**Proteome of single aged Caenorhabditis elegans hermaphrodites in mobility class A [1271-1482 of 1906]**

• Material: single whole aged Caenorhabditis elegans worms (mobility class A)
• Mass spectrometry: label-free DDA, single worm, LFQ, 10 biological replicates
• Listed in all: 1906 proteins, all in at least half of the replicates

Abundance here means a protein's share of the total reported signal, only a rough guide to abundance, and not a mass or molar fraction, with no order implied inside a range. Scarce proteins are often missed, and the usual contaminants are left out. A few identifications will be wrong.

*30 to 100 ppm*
• acbp-3, Acyl-CoA-binding protein homolog 3
• acl-1, Putative 1-acyl-sn-glycerol-3-phosphate acyltransferase acl-1
• acs-11, Fatty Acid CoA Synthetase family
• acs-14, Fatty Acid CoA Synthetase family
• adsl-1, Adenylosuccinate lyase
• agxt-1, Alanine--glyoxylate aminotransferase
• alh-3, 10-formyltetrahydrofolate dehydrogenase
• aly-3, FoP_duplication domain-containing protein
• aman-1, Alpha-mannosidase
• anat-1, AANAT (Arylalkylamine N-AcetylTransferase) homolog
• ant-1.3, ADP/ATP translocase
• apb-1, AP complex subunit beta
• app-1, Xaa-Pro aminopeptidase app-1
• apy-1, Apyrase apy-1
• arf-1, ADP-ribosylation factor 1-like 2
• arl-8, ADP-ribosylation factor-like protein 8B
• arx-1, Actin-related protein 3
• arx-2, Actin-related protein 2
• B0024.11, Putative pseudouridine synthase B0024.11
• bckd-1b, Transket_pyr domain-containing protein
• bgal-1, Beta-galactosidase
• bub-3, Mitotic checkpoint protein bub-3
• C01B10.6, EGF-like domain-containing protein
• C01B10.8, Methyltranfer_dom domain-containing protein
• C02B10.3, EGF-like domain-containing protein C02B10.3
• C04E12.2, DUF19 domain-containing protein
• C04F12.1, Piwi domain-containing protein
• C06A6.4, N-acyl-L-amino-acid amidohydrolase
• C07A12.7, GAT domain-containing protein
• C08E8.4, NADAR domain-containing protein
• C17G1.2, Uncharacterized protein
• C27B7.5, CCHC-type domain-containing protein
• C29F5.1, START domain-containing protein
• C29G2.6, Uncharacterized protein C29G2.6
• C29H12.2, TPT domain-containing protein
• C33F10.14, Semialdhyde_dh domain-containing protein
• C35A5.8, Exportin-7
• C37A5.3, FIP (Fungus-Induced Protein) Related
• C41G11.1, Metallophos domain-containing protein
• C43E11.9, 60S ribosome subunit biogenesis protein NIP7 homolog
• C46G7.2, Uncharacterized protein
• C53H9.2, CP-type G domain-containing protein
• cah-3, Putative carbonic anhydrase 3
• cdc-37, Probable Hsp90 co-chaperone cdc37
• CELE_F08F1.4, C6 domain-containing protein
• CELE_F20G2.2, DeHydrogenases, Short chain
• CELE_F21D5.1, Phosphoacetylglucosamine mutase
• CELE_F25H2.4, MPN domain-containing protein
• CELE_F28B4.3, C-type LECtin
• CELE_F30A10.13, Saposin B-type domain-containing protein
• CELE_F35E12.6, CUB_2 domain-containing protein
• CELE_F35F10.1, PAW domain-containing protein
• CELE_F40A3.6, Uncharacterized protein
• CELE_F42C5.9, PH domain-containing protein
• CELE_F42G10.1, Peptidase_M13 domain-containing protein
• CELE_F46C5.9, WD_REPEATS_REGION domain-containing protein
• CELE_F46G10.1, BTB domain-containing protein
• CELE_F49E2.2, SH3 domain-containing protein
• CELE_F49E2.5, Nucleolar protein 16
• CELE_F53F4.11, Ribosomal L1 domain-containing protein
• CELE_K04C2.2, DNA polymerase V
• CELE_K07C5.2, Aldo_ket_red domain-containing protein
• CELE_K08C7.6, GLPGLI family protein
• CELE_K09G1.1, MARVEL domain-containing protein
• CELE_M01G12.9, Decapping nuclease
• CELE_R09H10.5, EGF-like domain-containing protein
• CELE_R102.2, DUF4440 domain-containing protein
• CELE_R12E2.13, MIR domain-containing protein
• CELE_T03D8.6, Gamma-glutamyltransferase
• CELE_T04A8.7, 1,4-alpha-glucan branching enzyme
• CELE_T07C4.3, ANK_REP_REGION domain-containing protein
• CELE_T10B5.3, Utp12 domain-containing protein
• CELE_T23G11.7, Vacuolar protein sorting-associated protein VTA1 homolog
• CELE_T25G3.3, 60S ribosomal export protein NMD3
• CELE_T28D6.6, OBG-type G domain-containing protein
• CELE_T28F4.5, Mammalian cell Death Associated Protein related
• CELE_VC5.2, Laminin EGF-like domain-containing protein
• CELE_W04B5.3, Galectin domain-containing protein
• CELE_W04C9.4, Uncharacterized protein
• CELE_Y25C1A.13, Delta(3,5)-Delta(2,4)-dienoyl-CoA isomerase, mitochondrial
• CELE_Y42H9AR.1, GRASP55_65 domain-containing protein
• CELE_Y47G6A.33, C6 domain-containing protein
• CELE_Y4C6B.7, Activin_recp domain-containing protein
• CELE_Y51H1A.3, NADH dehydrogenase [ubiquinone] 1 beta subcomplex subunit 8, mitochondrial
• CELE_Y54E5A.5, Polysaccharide biosynthesis domain-containing protein
• CELE_Y57G11C.40, DUF19 domain-containing protein
• CELE_Y71H10B.1, Cytosolic purine 5'-nucleotidase
• CELE_Y71H2AM.11, M20_dimer domain-containing protein
• CELE_Y71H2AM.4, NADH dehydrogenase [ubiquinone] 1 subunit C2
• cest-25, COesterase domain-containing protein
• cgp-1, GTP-binding protein cgp-1
• clec-1, C-type lectin domain-containing protein
• clec-63, C-type LECtin
• clp-4, Calpain clp-4
• col-19, Cuticle collagen 19
• comt-3, Catechol-O-MethylTransferase family
• cpr-5, Cathepsin B-like cysteine proteinase 5
• cpr-9, Pept_C1 domain-containing protein
• cysl-1, Cysteine synthase 1
• dhfr-1, Putative dihydrofolate reductase
• dhs-11, DeHydrogenases, Short chain
• dhs-22, DeHydrogenases, Short chain
• dohh-1, Deoxyhypusine hydroxylase
• drr-2, RRM domain-containing protein
• dyci-1, WD_REPEATS_REGION domain-containing protein
• dylt-1, DYnein Light chain (Tctex type)
• dyn-1, Dynamin
• eif-2beta, Eukaryotic translation initiation factor 2 subunit 2
• ensa-1, ENdoSulfine Alpha
• epg-3, Ectopic P granules protein 3
• exos-4.2, RNase_PH domain-containing protein
• F23B12.7, Uncharacterized protein F23B12.7
• F26H9.5, Probable phosphoserine aminotransferase
• F54D5.7, Probable glutaryl-CoA dehydrogenase, mitochondrial
• fubl-1, K Homology domain-containing protein
• fubl-2, K Homology domain-containing protein
• gcs-1, Glutamate--cysteine ligase
• glrx-10, Glutaredoxin domain-containing protein
• glrx-5, Glutaredoxin domain-containing protein
• grd-3, Ground-like domain-containing protein
• gsk-3, Glycogen synthase kinase-3
• gst-4, Glutathione S-transferase 4
• gyf-1, GYF domain-containing protein gyf-1
• haly-1, Histidine ammonia-lyase
• hmg-5, HMG box-containing protein 5
• hpo-29, N-alpha-acetyltransferase 16, NatA auxiliary subunit
• hsp-75, HATPase_c domain-containing protein
• idh-2, Isocitrate dehydrogenase
• ifd-2, Intermediate filament protein ifd-2
• ife-2, Eukaryotic translation initiation factor 4E-2
• ifet-1, Translational repressor ifet-1
• ile-1, ERGIC-53-like protein
• ilys-5, Lysozyme
• imb-1, Importin N-terminal domain-containing protein
• K02F3.2, Probable calcium-binding mitochondrial carrier K02F3.2
• K12H4.3, Ribosome biogenesis protein BRX1 homolog
• lap-1, Leucine aminopeptidase 1
• lbp-4, Fatty acid-binding protein homolog 4
• lbp-5, Fatty acid-binding protein homolog 5
• let-716, rRNA biogenesis protein RRP5
• lsm-4, Probable U6 snRNA-associated Sm-like protein LSm4
• ltah-1.1, Aminopeptidase ltah-1.1
• lys-8, LYSozyme
• map-1, Methionine aminopeptidase
• maph-1.2, Microtubule-Associated Protein Homolog
• maph-1.3, Microtubule-Associated Protein Homolog
• mcm-4, DNA replication licensing factor mcm-4
• mcm-7, DNA replication licensing factor MCM7
• mct-3, MFS domain-containing protein
• men-1, Malic enzyme
• mlc-7, Myosin Light Chain
• mpc-1, Probable mitochondrial pyruvate carrier 1
• mpc-2, Probable mitochondrial pyruvate carrier 2
• nep-17, NEPrilysin metallopeptidase family
• npp-16, Nuclear pore complex protein npp-16
• npp-22, Nucleoporin ndc-1
• npp-8, Nuclear Pore complex Protein
• nrfl-1, Na(+)/H(+) exchange regulatory cofactor-like protein nrfl-1
• nsf-1, Vesicle-fusing ATPase
• nst-1, Guanine nucleotide-binding protein-like 3 homolog
• nuo-2, NADH dehydrogenase [ubiquinone] iron-sulfur protein 3, mitochondrial
• osm-11, Notch ligand osm-11
• otub-1, Ubiquitin thioesterase otubain-like
• pab-2, Polyadenylate-binding protein
• pat-3, Integrin beta pat-3
• pat-4, Integrin-linked protein kinase homolog pat-4
• pat-6, Paralyzed arrest at two-fold protein 6
• pfkb-1.1, 6-phosphofructo-2-kinase
• pgp-8, p-GlycoProtein related
• plst-1, PLaSTin (Actin bundling protein) homolog
• prp-8, Pre-mRNA-splicing factor 8 homolog
• pycr-1, Pyrroline-5-carboxylate reductase
• rab-7, RAB family
• ral-1, RAL (Ras-related GTPase) homolog
• ran-2, Ran GTPase-activating protein 2
• rnr-1, Ribonucleoside-diphosphate reductase large subunit
• skr-3, Skp1-related protein
• smz-1, Sperm Meiosis PDZ domain containing proteins
• spg-7, AFG3-like protein spg-7
• spp-12, Saposin B-type domain-containing protein
• sqv-4, UDP-glucose 6-dehydrogenase
• ssp-16, Sperm-specific class P protein 16
• stl-1, Stomatin-like protein stl-1
• sup-46, SUPpressor
• T19C3.5, Uncharacterized protein T19C3.5
• T26C12.1, 2-hydroxyacyl-CoA lyase 2
• tag-196, Cathepsin F
• tbca-1, Tubulin-specific chaperone A
• tcer-1, WW domain-containing protein
• tiar-1, Cytotoxic granule-associated RNA binding protein tiar-1
• tin-10, Mitochondrial import inner membrane translocase subunit Tim10
• tmed-3, GOLD domain-containing protein
• tomm-22, Mitochondrial import receptor subunit TOM22 homolog
• tspo-1, TranSlocator PrOtein homolog
• ttll-12, Tubulin--tyrosine ligase-like protein 12
• ttr-3, Transthyretin-like protein 3
• ttr-8, TransThyretin-Related family domain
• twf-2, TWinFilin actin binding protein homolog
• uaf-1, Splicing factor U2AF 65 kDa subunit
• ufd-1, Ubiquitin fusion degradation protein 1 homolog
• upp-1, Uridine and thymidine phosphorylase
• vha-6, V-type proton ATPase 116 kDa subunit a 3
• vps-4, Vesicle-fusing ATPase
• xpo-1, Importin N-terminal domain-containing protein
• xpo-2, Exportin-2
• Y48B6A.1, Ribosome biogenesis protein BOP1 homolog
• Y54F10AM.8, Putative phospholipase B-like 3
• Y92H12BL.1, Threonylcarbamoyladenosine tRNA methylthiotransferase
• yars-1, Tyrosine--tRNA ligase
• ZK512.2, Probable ATP-dependent RNA helicase DDX55 homolog
• ZK632.4, Probable mannose-6-phosphate isomerase
• znf-622, C2H2-type domain-containing protein